# Pseudomonas aeruginosa PA14_19360 – Putative acetyltransferase, GNAT family [A0A0H2ZD61]

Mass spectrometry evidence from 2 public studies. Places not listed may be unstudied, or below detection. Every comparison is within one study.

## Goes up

Pseudomonas aeruginosa PA14 liquid cultures; 6 h vs 1 h of growth: 1.8× (n=4)
Pseudomonas aeruginosa PA14 liquid cultures; 10 h vs 1 h of growth: 2.1× (n=4)

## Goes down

Pseudomonas aeruginosa UCBPP-PA14 cells in MOPS minimal medium; nutrient-replete growth vs 48 h nitrogen starvation: 1.7× (n=4)